## Protein abundance in human LS180 colorectal adenocarcinoma cells (1 to 205 of 10868)

LS180 is a human colorectal adenocarcinoma cell line, often used to study intestinal drug metabolism and transport. It was profiled as an untreated parental line, one of a panel chosen to cover expression of as many solute carrier (SLC) transporters as possible. Cells were grown to confluence in serum-containing RPMI, lysed whole, digested and fractionated at high pH before label-free LC-MS/MS.

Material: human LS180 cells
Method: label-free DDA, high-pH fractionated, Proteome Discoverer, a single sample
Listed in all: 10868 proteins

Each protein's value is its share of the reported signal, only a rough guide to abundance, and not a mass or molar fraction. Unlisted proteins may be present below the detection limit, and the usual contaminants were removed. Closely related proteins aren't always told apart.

| rank | gene | description | amount (ppm) |
| --- | --- | --- | --- |
| 1 | KRT8 | Keratin, type II cytoskeletal 8 | 13000 |
| 2 | GAPDH | Glyceraldehyde-3-phosphate dehydrogenase | 8800 |
| 3 | HSPD1 | 60 kDa heat shock protein, mitochondrial | 8200 |
| 4 | ACTB | Actin, cytoplasmic 1 | 7300 |
| 5 | KRT18 | Keratin, type I cytoskeletal 18 | 6600 |
| 6 | SPTAN1 | Spectrin alpha chain, non-erythrocytic 1 | 6300 |
| 7 | FASN | Fatty acid synthase | 6200 |
| 8 | HSPA8 | Heat shock cognate 71 kDa protein | 5800 |
| 9 | SPTBN1 | Spectrin beta chain, non-erythrocytic 1 | 5500 |
| 10 | FLNB | Filamin-B | 5400 |
| 11 | ENO1 | Alpha-enolase | 5100 |
| 12 | H4C1 | Histone H4 | 5000 |
| 13 | FLNA | Filamin-A | 4900 |
| 14 | PKM | Pyruvate kinase PKM | 4800 |
| 15 | EEF2 | Elongation factor 2 | 4600 |
| 16 | PRKDC | DNA-dependent protein kinase catalytic subunit | 4400 |
| 17 | ANXA2 | Annexin A2 | 4300 |
| 18 | PLEC | Plectin | 4100 |
| 19 | LMNA | Prelamin-A/C | 4000 |
| 20 | AHNAK | Neuroblast differentiation-associated protein AHNAK | 4000 |
| 21 | MYH9 | Myosin-9 | 4000 |
| 22 | ACTN4 | Alpha-actinin-4 | 3900 |
| 23 | NCL | Nucleolin | 3800 |
| 24 | HSP90AA1 | Heat shock protein HSP 90-alpha | 3500 |
| 25 | HSPA5 | Endoplasmic reticulum chaperone BiP | 3400 |
| 26 | HNRNPA2B1 | Heterogeneous nuclear ribonucleoproteins A2/B1 | 3400 |
| 27 | LDHA | L-lactate dehydrogenase A chain | 3400 |
| 28 | TKT | Transketolase | 3200 |
| 29 | HSP90AB1 | Heat shock protein HSP 90-beta | 3200 |
| 30 | HSP90B1 | Endoplasmin | 3200 |
| 31 | ATP5F1B | ATP synthase F(1) complex subunit beta, mitochondrial | 3200 |
| 32 | PDIA3 | Protein disulfide-isomerase A3 | 3100 |
| 33 | CLTC | Clathrin heavy chain 1 | 3000 |
| 34 | P4HB | Protein disulfide-isomerase | 3000 |
| 35 | HSPA9 | Stress-70 protein, mitochondrial | 2900 |
| 36 | KRT19 | Keratin, type I cytoskeletal 19 | 2900 |
| 37 | HNRNPC | Heterogeneous nuclear ribonucleoproteins C1/C2 | 2800 |
| 38 | NPM1 | Nucleophosmin | 2800 |
| 39 | DYNC1H1 | Cytoplasmic dynein 1 heavy chain 1 | 2700 |
| 40 | ATP5F1A | ATP synthase F(1) complex subunit alpha, mitochondrial | 2700 |
| 41 | HNRNPK | Heterogeneous nuclear ribonucleoprotein K | 2700 |
| 42 | TPI1 | Triosephosphate isomerase | 2700 |
| 43 | HNRNPM | Heterogeneous nuclear ribonucleoprotein M | 2700 |
| 44 | LDHB | L-lactate dehydrogenase B chain | 2600 |
| 45 | HNRNPU | Heterogeneous nuclear ribonucleoprotein U | 2600 |
| 46 | PGK1 | Phosphoglycerate kinase 1 | 2500 |
| 47 | RPL4 | Large ribosomal subunit protein uL4 | 2400 |
| 48 | CCT8 | T-complex protein 1 subunit theta | 2400 |
| 49 | IQGAP1 | Ras GTPase-activating-like protein IQGAP1 | 2400 |
| 50 | MDH2 | Malate dehydrogenase, mitochondrial | 2300 |
| 51 | PDIA4 | Protein disulfide-isomerase A4 | 2200 |
| 52 | HMGB1 | High mobility group protein B1 | 2100 |
| 53 | CALR | Calreticulin | 2100 |
| 54 | EPRS1 | Bifunctional glutamate/proline--tRNA ligase | 2000 |
| 55 | RACK1 | Small ribosomal subunit protein RACK1 | 2000 |
| 56 | CCT3 | T-complex protein 1 subunit gamma | 2000 |
| 57 | DSP | Desmoplakin | 2000 |
| 58 | GPI | Glucose-6-phosphate isomerase | 2000 |
| 59 | CCT2 | T-complex protein 1 subunit beta | 2000 |
| 60 | DHX9 | ATP-dependent RNA helicase A | 1900 |
| 61 | PHGDH | D-3-phosphoglycerate dehydrogenase | 1900 |
| 62 | RPS3A | Small ribosomal subunit protein eS1 | 1800 |
| 63 | VCL | Vinculin | 1800 |
| 64 | RPL3 | Large ribosomal subunit protein uL3 | 1800 |
| 65 | UBA1 | Ubiquitin-like modifier-activating enzyme 1 | 1800 |
| 66 | YWHAE | 14-3-3 protein epsilon | 1800 |
| 67 | PA2G4 | Proliferation-associated protein 2G4 | 1800 |
| 68 | RPS3 | Small ribosomal subunit protein uS3 | 1700 |
| 69 | ILF3 | Interleukin enhancer-binding factor 3 | 1700 |
| 70 | LGALS4 | Galectin-4 | 1700 |
| 71 | SFPQ | Splicing factor, proline- and glutamine-rich | 1700 |
| 72 | RPL7A | Large ribosomal subunit protein eL8 | 1700 |
| 73 | RPSA | Small ribosomal subunit protein uS2 | 1700 |
| 74 | PPIB | Peptidyl-prolyl cis-trans isomerase B | 1700 |
| 75 | YWHAZ | 14-3-3 protein zeta/delta | 1700 |
| 76 | STIP1 | Stress-induced-phosphoprotein 1 | 1700 |
| 77 | MTHFD1 | C-1-tetrahydrofolate synthase, cytoplasmic | 1700 |
| 78 | RPL6 | Large ribosomal subunit protein eL6 | 1600 |
| 79 | CFL1 | Cofilin-1 | 1600 |
| 80 | SLC12A2 | Solute carrier family 12 member 2 | 1600 |
| 81 | TUFM | Elongation factor Tu, mitochondrial | 1600 |
| 82 | TALDO1 | Transaldolase | 1500 |
| 83 | RPS8 | Small ribosomal subunit protein eS8 | 1500 |
| 84 | SHMT2 | Serine hydroxymethyltransferase, mitochondrial | 1500 |
| 85 | TAGLN2 | Transgelin-2 | 1500 |
| 86 | RPL18 | Large ribosomal subunit protein eL18 | 1500 |
| 87 | PFN1 | Profilin-1 | 1500 |
| 88 | IDH1 | Isocitrate dehydrogenase [NADP] cytoplasmic | 1500 |
| 89 | RPL8 | Large ribosomal subunit protein uL2 | 1500 |
| 90 | TXN | Thioredoxin | 1500 |
| 91 | CCT5 | T-complex protein 1 subunit epsilon | 1500 |
| 92 | HSPE1 | 10 kDa heat shock protein, mitochondrial | 1500 |
| 93 | EIF3A | Eukaryotic translation initiation factor 3 subunit A | 1500 |
| 94 | RAN | GTP-binding nuclear protein Ran | 1400 |
| 95 | CCT7 | T-complex protein 1 subunit eta | 1400 |
| 96 | RPS2 | Small ribosomal subunit protein uS5 | 1400 |
| 97 | CCT4 | T-complex protein 1 subunit delta | 1400 |
| 98 | PEBP1 | Phosphatidylethanolamine-binding protein 1 | 1400 |
| 99 | RPS9 | Small ribosomal subunit protein uS4 | 1400 |
| 100 | RPL5 | Large ribosomal subunit protein uL18 | 1400 |
| 101 | AGR2 | Anterior gradient protein 2 homolog | 1400 |
| 102 | XRCC6 | X-ray repair cross-complementing protein 6 | 1400 |
| 103 | GOT2 | Aspartate aminotransferase, mitochondrial | 1400 |
| 104 | HNRNPA3 | Heterogeneous nuclear ribonucleoprotein A3 | 1400 |
| 105 | RPN1 | Dolichyl-diphosphooligosaccharide--protein glycosyltransferase subunit 1 | 1400 |
| 106 | TCP1 | T-complex protein 1 subunit alpha | 1400 |
| 107 | TLN1 | Talin-1 | 1300 |
| 108 | CANX | Calnexin | 1300 |
| 109 | GDI2 | Rab GDP dissociation inhibitor beta | 1300 |
| 110 | VCP | Transitional endoplasmic reticulum ATPase | 1300 |
| 111 | EEF1G | Elongation factor 1-gamma | 1300 |
| 112 | SND1 | Staphylococcal nuclease domain-containing protein 1 | 1300 |
| 113 | RPL10 | Large ribosomal subunit protein uL16 | 1300 |
| 114 | EIF4A1 | Eukaryotic initiation factor 4A-I | 1300 |
| 115 | XRCC5 | X-ray repair cross-complementing protein 5 | 1300 |
| 116 | EPPK1 | Epiplakin | 1300 |
| 117 | WDR1 | WD repeat-containing protein 1 | 1300 |
| 118 | IDH2 | Isocitrate dehydrogenase [NADP], mitochondrial | 1300 |
| 119 | S100A6 | Protein S100-A6 | 1300 |
| 120 | LRPPRC | Leucine-rich PPR motif-containing protein, mitochondrial | 1200 |
| 121 | AARS1 | Alanine--tRNA ligase, cytoplasmic | 1200 |
| 122 | GANAB | Neutral alpha-glucosidase AB | 1200 |
| 123 | RPLP0 | Large ribosomal subunit protein uL10 | 1200 |
| 124 | CKB | Creatine kinase B-type | 1200 |
| 125 | HNRNPA1 | Heterogeneous nuclear ribonucleoprotein A1 | 1200 |
| 126 | PDIA6 | Protein disulfide-isomerase A6 | 1200 |
| 127 | AHCY | Adenosylhomocysteinase | 1200 |
| 128 | RPS6 | Small ribosomal subunit protein eS6 | 1200 |
| 129 | HSPA4 | Heat shock 70 kDa protein 4 | 1200 |
| 130 | SYNCRIP | Heterogeneous nuclear ribonucleoprotein Q | 1200 |
| 131 | TRAP1 | Heat shock protein 75 kDa, mitochondrial | 1200 |
| 132 | NONO | Non-POU domain-containing octamer-binding protein | 1200 |
| 133 | IARS1 | Isoleucine--tRNA ligase, cytoplasmic | 1200 |
| 134 | ACLY | ATP-citrate synthase | 1200 |
| 135 | TRIM28 | Transcription intermediary factor 1-beta | 1200 |
| 136 | RPLP2 | Large ribosomal subunit protein P2 | 1200 |
| 137 | CCT6A | T-complex protein 1 subunit zeta | 1100 |
| 138 | FKBP4 | Peptidyl-prolyl cis-trans isomerase FKBP4 | 1100 |
| 139 | UGDH | UDP-glucose 6-dehydrogenase | 1100 |
| 140 | DDX1 | ATP-dependent RNA helicase DDX1 | 1100 |
| 141 | ATP1A1 | Sodium/potassium-transporting ATPase subunit alpha-1 | 1100 |
| 142 | PHB2 | Prohibitin-2 | 1100 |
| 143 | LMNB1 | Lamin-B1 | 1100 |
| 144 | PRDX2 | Peroxiredoxin-2 | 1100 |
| 145 | RPS11 | Small ribosomal subunit protein uS17 | 1100 |
| 146 | RPS18 | Small ribosomal subunit protein uS13 | 1100 |
| 147 | NUMA1 | Nuclear mitotic apparatus protein 1 | 1100 |
| 148 | H2BC12L | Histone H2B type F-S | 1100 |
| 149 | VIL1 | Villin-1 | 1100 |
| 150 | RPL10A | Large ribosomal subunit protein uL1 | 1100 |
| 151 | PSAT1 | Phosphoserine aminotransferase | 1100 |
| 152 | HNRNPL | Heterogeneous nuclear ribonucleoprotein L | 1100 |
| 153 | PHB1 | Prohibitin 1 | 1100 |
| 154 | VDAC1 | Non-selective voltage-gated ion channel VDAC1 | 1100 |
| 155 | SNRNP200 | U5 small nuclear ribonucleoprotein 200 kDa helicase | 1100 |
| 156 | DHX15 | ATP-dependent RNA helicase DHX15 | 1100 |
| 157 | EIF4G1 | Eukaryotic translation initiation factor 4 gamma 1 | 1100 |
| 158 | PRPF8 | Pre-mRNA-processing-splicing factor 8 | 1000 |
| 159 | HSD17B4 | Peroxisomal multifunctional enzyme type 2 | 1000 |
| 160 | RPL14 | Large ribosomal subunit protein eL14 | 1000 |
| 161 | RPL15 | Large ribosomal subunit protein eL15 | 1000 |
| 162 | RPL23A | Large ribosomal subunit protein uL23 | 1000 |
| 163 | PCBP1 | Poly(rC)-binding protein 1 | 1000 |
| 164 | GART | Trifunctional purine biosynthetic protein adenosine-3 | 1000 |
| 165 | RPL12 | Large ribosomal subunit protein uL11 | 1000 |
| 166 | YARS1 | Tyrosine--tRNA ligase, cytoplasmic | 1000 |
| 167 | ITGB4 | Integrin beta-4 | 1000 |
| 168 | COPA | Coatomer subunit alpha | 1000 |
| 169 | NARS1 | Asparagine--tRNA ligase, cytoplasmic | 990 |
| 170 | RPL7 | Large ribosomal subunit protein uL30 | 980 |
| 171 | LGALS3 | Galectin-3 | 980 |
| 172 | EZR | Ezrin | 980 |
| 173 | MAP4 | Microtubule-associated protein 4 | 980 |
| 174 | PAICS | Bifunctional phosphoribosylaminoimidazole carboxylase/phosphoribosylaminoimidazole succinocarboxamide synthetase | 980 |
| 175 | SF3B1 | Splicing factor 3B subunit 1 | 970 |
| 176 | DDX21 | Nucleolar RNA helicase 2 | 970 |
| 177 | SERBP1 | SERPINE1 mRNA-binding protein 1 | 970 |
| 178 | ANXA1 | Annexin A1 | 970 |
| 179 | ATIC | Bifunctional purine biosynthesis protein ATIC | 960 |
| 180 | PSMD2 | 26S proteasome non-ATPase regulatory subunit 2 | 960 |
| 181 | PGD | 6-phosphogluconate dehydrogenase, decarboxylating | 960 |
| 182 | RPL17 | Large ribosomal subunit protein uL22 | 960 |
| 183 | MUC5AC | Mucin-5AC | 960 |
| 184 | RPS4X | Small ribosomal subunit protein eS4, X isoform | 960 |
| 185 | SERPINB5 | Serpin B5 | 940 |
| 186 | SERPINB1 | Leukocyte elastase inhibitor | 940 |
| 187 | CAND1 | Cullin-associated NEDD8-dissociated protein 1 | 940 |
| 188 | HSPA1B | Heat shock 70 kDa protein 1B | 940 |
| 189 | ACTN1 | Alpha-actinin-1 | 930 |
| 190 | MATR3 | Matrin-3 | 930 |
| 191 | TPR | Nucleoprotein TPR | 930 |
| 192 | KPNB1 | Importin subunit beta-1 | 920 |
| 193 | RPS14 | Small ribosomal subunit protein uS11 | 910 |
| 194 | PRDX6 | Peroxiredoxin-6 | 910 |
| 195 | RPL13 | Large ribosomal subunit protein eL13 | 900 |
| 196 | PCNA | Proliferating cell nuclear antigen | 900 |
| 197 | DDX5 | Probable ATP-dependent RNA helicase DDX5 | 900 |
| 198 | ANXA4 | Annexin A4 | 900 |
| 199 | CLIC1 | Chloride intracellular channel protein 1 | 890 |
| 200 | PABPC1 | Polyadenylate-binding protein 1 | 890 |
| 201 | IMPDH2 | Inosine-5'-monophosphate dehydrogenase 2 | 890 |
| 202 | LONP1 | Lon protease homolog, mitochondrial | 890 |
| 203 | TOP1 | DNA topoisomerase 1 | 890 |
| 204 | SLC3A2 | Amino acid transporter heavy chain SLC3A2 | 870 |
| 205 | PDCD6IP | Programmed cell death 6-interacting protein | 870 |

Keratin 8 is the most abundant protein, and keratins 18 and 19 are also near the top, consistent with intestinal epithelial origin.